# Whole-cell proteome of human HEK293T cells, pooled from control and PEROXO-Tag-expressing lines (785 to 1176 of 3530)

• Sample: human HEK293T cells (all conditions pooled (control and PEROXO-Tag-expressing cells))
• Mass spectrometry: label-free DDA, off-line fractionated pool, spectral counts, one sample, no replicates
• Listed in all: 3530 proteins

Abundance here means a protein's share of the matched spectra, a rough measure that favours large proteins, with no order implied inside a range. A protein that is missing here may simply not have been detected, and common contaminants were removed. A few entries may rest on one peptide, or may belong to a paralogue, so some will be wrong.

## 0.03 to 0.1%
ACIN1 (Apoptotic chromatin condensation inducer in the nucleus) [Q9UKV3]; ACSL3 (Fatty acid CoA ligase Acsl3) [O95573]; AGPS (Alkyldihydroxyacetonephosphate synthase, peroxisomal) [O00116]; CAPRIN1 (Caprin-1) [Q14444]; CAPZA1 (F-actin-capping protein subunit alpha-1) [P52907]; CARS1 (Cysteine--tRNA ligase, cytoplasmic) [P49589]; CDC5L (Cell division cycle 5-like protein) [Q99459]; CHORDC1 (Cysteine and histidine-rich domain-containing protein 1) [Q9UHD1]; CLPX (ATP-dependent clpX-like chaperone, mitochondrial) [O76031]; CNP (2',3'-cyclic-nucleotide 3'-phosphodiesterase) [P09543]; CPOX (Oxygen-dependent coproporphyrinogen-III oxidase, mitochondrial) [P36551]; CYFIP1 (Cytoplasmic FMR1-interacting protein 1) [Q7L576]; DAP3 (Small ribosomal subunit protein mS29) [P51398]; DDOST (Dolichyl-diphosphooligosaccharide--protein glycosyltransferase 48 kDa subunit) [P39656]; DDX6 (Probable ATP-dependent RNA helicase DDX6) [P26196]; DEK (Protein DEK) [P35659]; DSTN (Destrin) [P60981]; DYNC1I2 (Cytoplasmic dynein 1 intermediate chain 2) [Q13409]; EDC3 (Enhancer of mRNA-decapping protein 3) [Q96F86]; EEF1B2 (Elongation factor 1-beta) [P24534]; ELAC2 (Zinc phosphodiesterase ELAC protein 2) [Q9BQ52]; EPB41 (Protein 4.1) [P11171]; GATD3 (Glutamine amidotransferase-like class 1 domain-containing protein 3, mitochondrial) [P0DPI2]; GIGYF2 (GRB10-interacting GYF protein 2) [Q6Y7W6]; GNB2 (Guanine nucleotide-binding protein G(I)/G(S)/G(T) subunit beta-2) [P62879]; HADH (Hydroxyacyl-coenzyme A dehydrogenase, mitochondrial) [Q16836].
HADHA (Trifunctional enzyme subunit alpha, mitochondrial) [P40939]; HELLS (Lymphoid-specific helicase) [Q9NRZ9]; HMGB2 (High mobility group protein B2) [P26583]; IPO11 (Importin-11) [Q9UI26]; ITGB1 (Integrin beta-1) [P05556]; KIF2A (Kinesin-like protein KIF2A) [O00139]; KLC1 (Kinesin light chain 1) [Q07866]; LARP4B (La-related protein 4B) [Q92615]; LMNA (Prelamin-A/C) [P02545]; LRRC59 (Leucine-rich repeat-containing protein 59) [Q96AG4]; MAT2B (Methionine adenosyltransferase 2 subunit beta) [Q9NZL9]; MTAP (S-methyl-5'-thioadenosine phosphorylase) [Q13126]; MYL12A (Myosin regulatory light chain 12A) [P19105]; NAT10 (RNA cytidine acetyltransferase) [Q9H0A0]; NUDT21 (Cleavage and polyadenylation specificity factor subunit 5) [O43809]; OPA1 (Dynamin-like GTPase OPA1, mitochondrial) [O60313]; PCBP2 (Poly(rC)-binding protein 2) [Q15366]; POLD1 (DNA polymerase delta catalytic subunit) [P28340]; PPAT (Amidophosphoribosyltransferase) [Q06203]; PPP4R3A (Serine/threonine-protein phosphatase 4 regulatory subunit 3A) [Q6IN85]; PRDX4 (Peroxiredoxin-4) [Q13162]; PSMA7 (Proteasome subunit alpha type-7) [O14818]; PSMB1 (Proteasome subunit beta type-1) [P20618]; PSMB6 (Proteasome subunit beta type-6) [P28072]; PSMD7 (26S proteasome non-ATPase regulatory subunit 7) [P51665]; PSPC1 (Paraspeckle component 1) [Q8WXF1].
RPL21 (Large ribosomal subunit protein eL21) [P46778]; RPL27 (Large ribosomal subunit protein eL27) [P61353]; RPL37A (Large ribosomal subunit protein eL43) [P61513]; RPS8 (Small ribosomal subunit protein eS8) [P62241]; SARNP (SAP domain-containing ribonucleoprotein) [P82979]; SH3GL1 (Endophilin-A2) [Q99961]; SNRPB2 (U2 small nuclear ribonucleoprotein B'') [P08579]; SNX5 (Sorting nexin-5) [Q9Y5X3]; SRSF4 (Serine/arginine-rich splicing factor 4) [Q08170]; SRSF5 (Serine/arginine-rich splicing factor 5) [Q13243]; SSBP1 (Single-stranded DNA-binding protein, mitochondrial) [Q04837]; SUCLG1 (Succinate--CoA ligase [ADP/GDP-forming] subunit alpha, mitochondrial) [P53597]; TSN (Translin) [Q15631]; U2AF1 (Splicing factor U2AF 35 kDa subunit) [Q01081]; UBTF (Nucleolar transcription factor 1) [P17480]; UQCRC1 (Cytochrome b-c1 complex subunit 1, mitochondrial) [P31930]; VAT1 (Synaptic vesicle membrane protein VAT-1 homolog) [Q99536]; YTHDF3 (YTH domain-containing family protein 3) [Q7Z739].

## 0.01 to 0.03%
AASDHPPT (L-aminoadipate-semialdehyde dehydrogenase-phosphopantetheinyl transferase) [Q9NRN7]; ABCD3 (ATP-binding cassette sub-family D member 3) [P28288]; ACAD9 (Complex I assembly factor ACAD9, mitochondrial) [Q9H845]; ACOT7 (Cytosolic acyl coenzyme A thioester hydrolase) [O00154]; ACTR2 (Actin-related protein 2) [P61160]; ADK (Adenosine kinase) [P55263]; ADRM1 (Proteasomal ubiquitin receptor ADRM1) [Q16186]; AHCYL1 (S-adenosylhomocysteine hydrolase-like protein 1) [O43865].
AIP (AH receptor-interacting protein) [O00170]; ALDH3A2 (Aldehyde dehydrogenase family 3 member A2) [P51648]; ALDH6A1 (Methylmalonate-semialdehyde/malonate-semialdehyde dehydrogenase [acylating], mitochondrial) [Q02252]; AMPD2 (AMP deaminase 2) [Q01433]; ANLN (Anillin) [Q9NQW6]; ANXA11 (Annexin A11) [P50995]; AP2A1 (AP-2 complex subunit alpha-1) [O95782]; AP2M1 (AP-2 complex subunit mu) [Q96CW1].
AP3B1 (AP-3 complex subunit beta-1) [O00203]; ARF4 (ADP-ribosylation factor 4) [P18085]; ARHGEF2 (Rho guanine nucleotide exchange factor 2) [Q92974]; ARPC1A (Actin-related protein 2/3 complex subunit 1A) [Q92747]; ASCC3 (Activating signal cointegrator 1 complex subunit 3) [Q8N3C0]; ASPH (Aspartyl/asparaginyl beta-hydroxylase) [Q12797]; ATP1B3 (Sodium/potassium-transporting ATPase subunit beta-3) [P54709]; ATP6V1B2 (V-type proton ATPase subunit B, brain isoform) [P21281].
ATP6V1C1 (V-type proton ATPase subunit C 1) [P21283]; BIRC6 (Dual E2 ubiquitin-conjugating enzyme/E3 ubiquitin-protein ligase BIRC6) [Q9NR09]; BOD1L1 (Biorientation of chromosomes in cell division protein 1-like 1) [Q8NFC6]; BPNT1 (3'(2'),5'-bisphosphate nucleotidase 1) [O95861]; BRD2 (Bromodomain-containing protein 2) [P25440]; C1QBP (Complement component 1 Q subcomponent-binding protein, mitochondrial) [Q07021]; C8orf33 (UPF0488 protein C8orf33) [Q9H7E9]; CADM1 (Cell adhesion molecule 1) [Q9BY67].
CALD1 (Caldesmon) [Q05682]; CAPN1 (Calpain-1 catalytic subunit) [P07384]; CARM1 (Histone-arginine methyltransferase CARM1) [Q86X55]; CC2D1A (Coiled-coil and C2 domain-containing protein 1A) [Q6P1N0]; CCDC47 (PAT complex subunit CCDC47) [Q96A33]; CDC73 (Parafibromin) [Q6P1J9]; CDK11B (Cyclin-dependent kinase 11B) [P21127]; CEP170 (Centrosomal protein of 170 kDa) [Q5SW79].
CHMP1A (Charged multivesicular body protein 1a) [Q9HD42]; CHMP2B (Charged multivesicular body protein 2b) [Q9UQN3]; CIAO1 (Probable cytosolic iron-sulfur protein assembly protein CIAO1) [O76071]; CKMT1A (Creatine kinase U-type, mitochondrial) [P12532]; CLASP1 (CLIP-associating protein 1) [Q7Z460]; CLCC1 (Chloride channel CLIC-like protein 1) [Q96S66]; CLTA (Clathrin light chain A) [P09496]; CLUH (Clustered mitochondria protein homolog) [O75153].
COLGALT1 (Procollagen galactosyltransferase 1) [Q8NBJ5]; COPG2 (Coatomer subunit gamma-2) [Q9UBF2]; COPS4 (COP9 signalosome complex subunit 4) [Q9BT78]; CORO1C (Coronin-1C) [Q9ULV4]; COTL1 (Coactosin-like protein) [Q14019]; CPSF6 (Cleavage and polyadenylation specificity factor subunit 6) [Q16630]; CPT2 (Carnitine O-palmitoyltransferase 2, mitochondrial) [P23786]; CRKL (Crk-like protein) [P46109].
CSNK2A1 (Casein kinase II subunit alpha) [P68400]; CSNK2B (Casein kinase II subunit beta) [P67870]; CTH (Cystathionine gamma-lyase) [P32929]; CTNND1 (Catenin delta-1) [O60716]; CUL2 (Cullin-2) [Q13617]; CUL3 (Cullin-3) [Q13618]; CYCS (Cytochrome c) [P99999]; CYP51A1 (Lanosterol 14-alpha demethylase) [Q16850].
DCTN2 (Dynactin subunit 2) [Q13561]; DDX20 (Probable ATP-dependent RNA helicase DDX20) [Q9UHI6]; DDX39A (ATP-dependent RNA helicase DDX39A) [O00148]; DENR (Density-regulated protein) [O43583]; DHCR24 (Delta(24)-sterol reductase) [Q15392]; DHCR7 (7-dehydrocholesterol reductase) [Q9UBM7]; DHX16 (Pre-mRNA-splicing factor ATP-dependent RNA helicase DHX16) [O60231]; DIAPH1 (Protein diaphanous homolog 1) [O60610].
DIDO1 (Death-inducer obliterator 1) [Q9BTC0]; DLST (Dihydrolipoyllysine-residue succinyltransferase component of 2-oxoglutarate dehydrogenase complex, mitochondrial) [P36957]; DNAAF5 (Dynein axonemal assembly factor 5) [Q86Y56]; DNAJB1 (DnaJ homolog subfamily B member 1) [P25685]; DNAJB11 (DnaJ homolog subfamily B member 11) [Q9UBS4]; DNAJC9 (DnaJ homolog subfamily C member 9) [Q8WXX5]; DPYSL2 (Dihydropyrimidinase-related protein 2) [Q16555]; DRAP1 (Dr1-associated corepressor) [Q14919].
ECHS1 (Enoyl-CoA hydratase, mitochondrial) [P30084]; ECI1 (Enoyl-CoA delta isomerase 1, mitochondrial) [P42126]; ECPAS (Proteasome adapter and scaffold protein ECM29) [Q5VYK3]; EEA1 (Early endosome antigen 1) [Q15075]; EEF1E1 (Eukaryotic translation elongation factor 1 epsilon-1) [O43324]; EIF4E (Eukaryotic translation initiation factor 4E) [P06730]; EIF4G3 (Eukaryotic translation initiation factor 4 gamma 3) [O43432]; EMC1 (ER membrane protein complex subunit 1) [Q8N766].
ENSA (Alpha-endosulfine) [O43768]; EPHX1 (Epoxide hydrolase 1) [P07099]; ERLIN1 (Erlin-1) [O75477]; FAF2 (FAS-associated factor 2) [Q96CS3]; FAM98B (Protein FAM98B) [Q52LJ0]; FEN1 (Flap endonuclease 1) [P39748]; FKBP5 (Peptidyl-prolyl cis-trans isomerase FKBP5) [Q13451]; FLII (Protein flightless-1 homolog) [Q13045].
FUBP3 (Far upstream element-binding protein 3) [Q96I24]; GDI1 (Rab GDP dissociation inhibitor alpha) [P31150]; GFPT1 (Glutamine--fructose-6-phosphate aminotransferase [isomerizing] 1) [Q06210]; GLRX3 (Glutaredoxin-3) [O76003]; GLS (Glutaminase kidney isoform, mitochondrial) [O94925]; GNAS (Guanine nucleotide-binding protein G(s) subunit alpha isoforms short) [P63092]; GOLGA2 (Golgin subfamily A member 2) [Q08379]; GPD2 (Glycerol-3-phosphate dehydrogenase, mitochondrial) [P43304].
GPHN (Gephyrin) [Q9NQX3]; GRB2 (Growth factor receptor-bound protein 2) [P62993]; GRHPR (Glyoxylate reductase/hydroxypyruvate reductase) [Q9UBQ7]; GRSF1 (G-rich sequence factor 1) [Q12849]; GSTM3 (Glutathione S-transferase Mu 3) [P21266]; GTF2F1 (General transcription factor IIF subunit 1) [P35269]; GTF3C5 (General transcription factor 3C polypeptide 5) [Q9Y5Q8]; H2BC5 (Histone H2B type 1-D) [P58876].
HAT1 (Histone acetyltransferase type B catalytic subunit) [O14929]; HDGFL2 (Hepatoma-derived growth factor-related protein 2) [Q7Z4V5]; HDHD5 (Haloacid dehalogenase-like hydrolase domain-containing 5) [Q9BXW7]; HEXB (Beta-hexosaminidase subunit beta) [P07686]; HM13 (Signal peptide peptidase) [Q8TCT9]; HMGB3 (High mobility group protein B3) [O15347]; HMOX2 (Heme oxygenase 2) [P30519]; HNRNPUL2 (Heterogeneous nuclear ribonucleoprotein U-like protein 2) [Q1KMD3].
HPRT1 (Hypoxanthine-guanine phosphoribosyltransferase) [P00492]; HSD17B12 (Very-long-chain 3-oxoacyl-CoA reductase) [Q53GQ0]; HSPA14 (Heat shock 70 kDa protein 14) [Q0VDF9]; IGF2BP3 (Insulin-like growth factor 2 mRNA-binding protein 3) [O00425]; IPO8 (Importin-8) [O15397]; KDM3B (Lysine-specific demethylase 3B) [Q7LBC6]; KIAA1143 (Uncharacterized protein KIAA1143) [Q96AT1]; KIF4A (Chromosome-associated kinesin KIF4A) [O95239].
KPNA6 (Importin subunit alpha-7) [O60684]; KYAT3 (Kynurenine--oxoglutarate transaminase 3) [Q6YP21]; LARS2 (Leucine--tRNA ligase, mitochondrial) [Q15031]; LMAN2 (Vesicular integral-membrane protein VIP36) [Q12907]; LYAR (Cell growth-regulating nucleolar protein) [Q9NX58]; MAD2L1 (Mitotic spindle assembly checkpoint protein MAD2A) [Q13257]; MAGED1 (Melanoma-associated antigen D1) [Q9Y5V3]; MAGED2 (Melanoma-associated antigen D2) [Q9UNF1].
MAGOH (Protein mago nashi homolog) [P61326]; MAP2K2 (Dual specificity mitogen-activated protein kinase kinase 2) [P36507]; MAPRE1 (Microtubule-associated protein RP/EB family member 1) [Q15691]; MCCC2 (Methylcrotonoyl-CoA carboxylase beta chain, mitochondrial) [Q9HCC0]; MCMBP (Mini-chromosome maintenance complex-binding protein) [Q9BTE3]; ME2 (NAD-dependent malic enzyme, mitochondrial) [P23368]; MESD (LRP chaperone MESD) [Q14696]; METAP2 (Methionine aminopeptidase 2) [P50579].
MIA3 (Transport and Golgi organization protein 1 homolog) [Q5JRA6]; MOGS (Mannosyl-oligosaccharide glucosidase) [Q13724]; MPST (3-mercaptopyruvate sulfurtransferase) [P25325]; MRPL13 (Large ribosomal subunit protein uL13m) [Q9BYD1]; MRPL18 (Large ribosomal subunit protein uL18m) [Q9H0U6]; MRPL24 (Large ribosomal subunit protein uL24m) [Q96A35]; MRPL37 (Large ribosomal subunit protein mL37) [Q9BZE1]; MRPL39 (Large ribosomal subunit protein mL39) [Q9NYK5].
MRPL44 (Large ribosomal subunit protein mL44) [Q9H9J2]; MRPL45 (Large ribosomal subunit protein mL45) [Q9BRJ2]; MRPS27 (Small ribosomal subunit protein mS27) [Q92552]; MRPS6 (Small ribosomal subunit protein bS6m) [P82932]; MRPS9 (Small ribosomal subunit protein uS9m) [P82933]; MRTO4 (mRNA turnover protein 4 homolog) [Q9UKD2]; MTOR (Serine/threonine-protein kinase mTOR) [P42345]; MYG1 (MYG1 exonuclease) [Q9HB07].
NACA (Nascent polypeptide-associated complex subunit alpha) [Q13765]; NANS (N-acetylneuraminate-9-phosphate synthase) [Q9NR45]; NAPA (Alpha-soluble NSF attachment protein) [P54920]; NAXE (NAD(P)H-hydrate epimerase) [Q8NCW5]; NCAPG (Condensin complex subunit 3) [Q9BPX3]; NCLN (BOS complex subunit NCLN) [Q969V3]; NCSTN (Nicastrin) [Q92542]; NDUFAF2 (NADH dehydrogenase [ubiquinone] 1 alpha subcomplex assembly factor 2) [Q8N183].
NDUFV1 (NADH dehydrogenase [ubiquinone] flavoprotein 1, mitochondrial) [P49821]; NHLRC2 (NHL repeat-containing protein 2) [Q8NBF2]; NMT1 (Glycylpeptide N-tetradecanoyltransferase 1) [P30419]; NOP14 (Nucleolar protein 14) [P78316]; NPLOC4 (Nuclear protein localization protein 4 homolog) [Q8TAT6]; NRDC (Nardilysin) [O43847]; NTPCR (Cancer-related nucleoside-triphosphatase) [Q9BSD7]; NUDT5 (ADP-sugar pyrophosphatase) [Q9UKK9].
NUMA1 (Nuclear mitotic apparatus protein 1) [Q14980]; NUP153 (Nuclear pore complex protein Nup153) [P49790]; NUP155 (Nuclear pore complex protein Nup155) [O75694]; ORC6 (Origin recognition complex subunit 6) [Q9Y5N6]; OTUB1 (Ubiquitin thioesterase OTUB1) [Q96FW1]; OXCT1 (Succinyl-CoA:3-ketoacid coenzyme A transferase 1, mitochondrial) [P55809]; OXSR1 (Serine/threonine-protein kinase OSR1) [O95747]; PACSIN2 (Protein kinase C and casein kinase substrate in neurons protein 2) [Q9UNF0].
PAFAH1B3 (Platelet-activating factor acetylhydrolase IB subunit alpha1) [Q15102]; PAIP1 (Polyadenylate-binding protein-interacting protein 1) [Q9H074]; PAPOLA (Poly(A) polymerase alpha) [P51003]; PCNP (PEST proteolytic signal-containing nuclear protein) [Q8WW12]; PDAP1 (28 kDa heat- and acid-stable phosphoprotein) [Q13442]; PDE12 (2',5'-phosphodiesterase 12) [Q6L8Q7]; PDLIM1 (PDZ and LIM domain protein 1) [O00151]; PDXDC1 (Pyridoxal-dependent decarboxylase domain-containing protein 1) [Q6P996].
PEPD (Xaa-Pro dipeptidase) [P12955]; PEX14 (Peroxisomal membrane protein PEX14) [O75381]; PFDN2 (Prefoldin subunit 2) [Q9UHV9]; PGM2 (Phosphopentomutase) [Q96G03]; PGRMC1 (Membrane-associated progesterone receptor component 1) [O00264]; PHF6 (PHD finger protein 6) [Q8IWS0]; PICALM (Phosphatidylinositol-binding clathrin assembly protein) [Q13492]; PITPNB (Phosphatidylinositol transfer protein beta isoform) [P48739].
PITRM1 (Presequence protease, mitochondrial) [Q5JRX3]; PKN2 (Serine/threonine-protein kinase N2) [Q16513]; PLAA (Phospholipase A-2-activating protein) [Q9Y263]; PMPCB (Mitochondrial-processing peptidase subunit beta) [O75439]; POLDIP2 (Polymerase delta-interacting protein 2) [Q9Y2S7]; POLR2B (DNA-directed RNA polymerase II subunit RPB2) [P30876]; POLR2E (DNA-directed RNA polymerases I, II, and III subunit RPABC1) [P19388]; POLRMT (DNA-directed RNA polymerase, mitochondrial) [O00411].
POP1 (Ribonucleases P/MRP protein subunit POP1) [Q99575]; PPID (Peptidyl-prolyl cis-trans isomerase D) [Q08752]; PPIF (Peptidyl-prolyl cis-trans isomerase F, mitochondrial) [P30405]; PPIL4 (Peptidyl-prolyl cis-trans isomerase-like 4) [Q8WUA2]; PPP2R5D (Serine/threonine-protein phosphatase 2A 56 kDa regulatory subunit delta isoform) [Q14738]; PPP5C (Serine/threonine-protein phosphatase 5) [P53041]; PPP6R3 (Serine/threonine-protein phosphatase 6 regulatory subunit 3) [Q5H9R7]; PREP (Prolyl endopeptidase) [P48147].
PRKAR1A (cAMP-dependent protein kinase type I-alpha regulatory subunit) [P10644]; PRKAR2A (cAMP-dependent protein kinase type II-alpha regulatory subunit) [P13861]; PRPF19 (Pre-mRNA-processing factor 19) [Q9UMS4]; PRPS2 (Ribose-phosphate pyrophosphokinase 2) [P11908]; PSMA2 (Proteasome subunit alpha type-2) [P25787]; PSMB3 (Proteasome subunit beta type-3) [P49720]; PSMD13 (26S proteasome non-ATPase regulatory subunit 13) [Q9UNM6]; PSMD8 (26S proteasome non-ATPase regulatory subunit 8) [P48556].
PTGES2 (Prostaglandin E synthase 2) [Q9H7Z7]; PTGFRN (Prostaglandin F2 receptor negative regulator) [Q9P2B2]; PTPN1 (Tyrosine-protein phosphatase non-receptor type 1) [P18031]; PYGB (Glycogen phosphorylase, brain form) [P11216]; QNG1 (Queuosine 5'-phosphate N-glycosylase/hydrolase) [Q5T6V5]; RAB2A (Ras-related protein Rab-2A) [P61019]; RAB8A (Ras-related protein Rab-8A) [P61006]; RAP1GDS1 (Rap1 GTPase-GDP dissociation stimulator 1) [P52306].
RBM10 (RNA-binding protein 10) [P98175]; RBM14 (RNA-binding protein 14) [Q96PK6]; RBM39 (RNA-binding protein 39) [Q14498]; RDX (Radixin) [P35241]; REEP5 (Receptor expression-enhancing protein 5) [Q00765]; RFC4 (Replication factor C subunit 4) [P35249]; RFC5 (Replication factor C subunit 5) [P40937]; RIOK1 (Serine/threonine-protein kinase RIO1) [Q9BRS2].
RNF20 (E3 ubiquitin-protein ligase BRE1A) [Q5VTR2]; RNF40 (E3 ubiquitin-protein ligase BRE1B) [O75150]; RNH1 (Ribonuclease inhibitor) [P13489]; RPL19 (Large ribosomal subunit protein eL19) [P84098]; RPL38 (Large ribosomal subunit protein eL38) [P63173]; RPLP2 (Large ribosomal subunit protein P2) [P05387]; RPS24 (Small ribosomal subunit protein eS24) [P62847]; RPS27 (Small ribosomal subunit protein eS27) [P42677].
RRP1 (Ribosomal RNA processing protein 1 homolog A) [P56182]; RRP12 (RRP12-like protein) [Q5JTH9]; RTF1 (RNA polymerase-associated protein RTF1 homolog) [Q92541]; RUFY1 (RUN and FYVE domain-containing protein 1) [Q96T51]; SCFD1 (Sec1 family domain-containing protein 1) [Q8WVM8]; SEC22B (Vesicle-trafficking protein SEC22b) [O75396]; SEC61B (Protein transport protein Sec61 subunit beta) [P60468]; SEC62 (Translocation protein SEC62) [Q99442].
SF3A2 (Splicing factor 3A subunit 2) [Q15428]; SF3B6 (Splicing factor 3B subunit 6) [Q9Y3B4]; SGTA (Small glutamine-rich tetratricopeptide repeat-containing protein alpha) [O43765]; SLC25A10 (Mitochondrial dicarboxylate carrier) [Q9UBX3]; SLC25A11 (Mitochondrial 2-oxoglutarate/malate carrier protein) [Q02978]; SLC25A6 (ADP/ATP translocase 3) [P12236]; SLC4A1AP (Kanadaptin) [Q9BWU0]; SLIRP (SRA stem-loop-interacting RNA-binding protein, mitochondrial) [Q9GZT3].
SMARCA5 (SWI/SNF-related matrix-associated actin-dependent regulator of chromatin subfamily A member 5) [O60264]; SMU1 (WD40 repeat-containing protein SMU1) [Q2TAY7]; SNRPA (U1 small nuclear ribonucleoprotein A) [P09012]; SNRPB (Small nuclear ribonucleoprotein-associated proteins B and B') [P14678]; SNW1 (SNW domain-containing protein 1) [Q13573]; SORD (Sorbitol dehydrogenase) [Q00796]; SPCS2 (Signal peptidase complex subunit 2) [Q15005]; SPCS3 (Signal peptidase complex subunit 3) [P61009].
SRI (Sorcin) [P30626]; SRPRB (Signal recognition particle receptor subunit beta) [Q9Y5M8]; SRSF9 (Serine/arginine-rich splicing factor 9) [Q13242]; STK26 (Serine/threonine-protein kinase 26) [Q9P289]; STXBP3 (Syntaxin-binding protein 3) [O00186]; SUGT1 (Protein SGT1 homolog) [Q9Y2Z0]; SUMO3 (Small ubiquitin-related modifier 3) [P55854]; SUPT5H (Transcription elongation factor SPT5) [O00267].
TARS2 (Threonine--tRNA ligase, mitochondrial) [Q9BW92]; TBCD (Tubulin-specific chaperone D) [Q9BTW9]; TBCE (Tubulin-specific chaperone E) [Q15813]; TBRG4 (FAST kinase domain-containing protein 4) [Q969Z0]; TELO2 (Telomere length regulation protein TEL2 homolog) [Q9Y4R8]; TES (Testin) [Q9UGI8]; THOC2 (THO complex subunit 2) [Q8NI27]; THOP1 (Thimet oligopeptidase) [P52888].
TIMM50 (Mitochondrial import inner membrane translocase subunit TIM50) [Q3ZCQ8]; TLE3 (Transducin-like enhancer protein 3) [Q04726]; TMA7B (Translation machinery-associated protein 7B) [A0A024R1R8]; TMEM109 (Voltage-gated monoatomic cation channel TMEM109) [Q9BVC6]; TOMM34 (Mitochondrial import receptor subunit TOM34) [Q15785]; TOMM40 (Mitochondrial import receptor subunit TOM40 homolog) [O96008]; TOR1AIP1 (Torsin-1A-interacting protein 1) [Q5JTV8]; TPP2 (Tripeptidyl-peptidase 2) [P29144].
TRIM33 (E3 ubiquitin-protein ligase TRIM33) [Q9UPN9]; TRMT1L (tRNA (guanine(27)-N(2))-dimethyltransferase) [Q7Z2T5]; TSFM (Elongation factor Ts, mitochondrial) [P43897]; TSR1 (Pre-rRNA-processing protein TSR1 homolog) [Q2NL82]; TTC1 (Tetratricopeptide repeat protein 1) [Q99614]; TUBG1 (Tubulin gamma-1 chain) [P23258]; TXNRD1 (Thioredoxin reductase 1, cytoplasmic) [Q16881]; UAP1 (UDP-N-acetylhexosamine pyrophosphorylase) [Q16222].
UBE2K (Ubiquitin-conjugating enzyme E2 K) [P61086]; UBE2O ((E3-independent) E2 ubiquitin-conjugating enzyme) [Q9C0C9]; UBE2Z (Ubiquitin-conjugating enzyme E2 Z) [Q9H832]; UBLCP1 (Ubiquitin-like domain-containing CTD phosphatase 1) [Q8WVY7]; UCHL5 (Ubiquitin carboxyl-terminal hydrolase isozyme L5) [Q9Y5K5]; UNC45A (Protein unc-45 homolog A) [Q9H3U1]; USO1 (General vesicular transport factor p115) [O60763]; UTRN (Utrophin) [P46939].
VPS26A (Vacuolar protein sorting-associated protein 26A) [O75436]; VPS4A (Vacuolar protein sorting-associated protein 4A) [Q9UN37]; WDR18 (WD repeat-containing protein 18) [Q9BV38]; WRNIP1 (ATPase WRNIP1) [Q96S55]; XRN2 (5'-3' exoribonuclease 2) [Q9H0D6]; ZC3H18 (Zinc finger CCCH domain-containing protein 18) [Q86VM9]; ZC3H4 (Zinc finger CCCH domain-containing protein 4) [Q9UPT8]; ZC3HAV1 (Zinc finger CCCH-type antiviral protein 1) [Q7Z2W4].
ZNF598 (E3 ubiquitin-protein ligase ZNF598) [Q86UK7]; ZYX (Zyxin) [Q15942].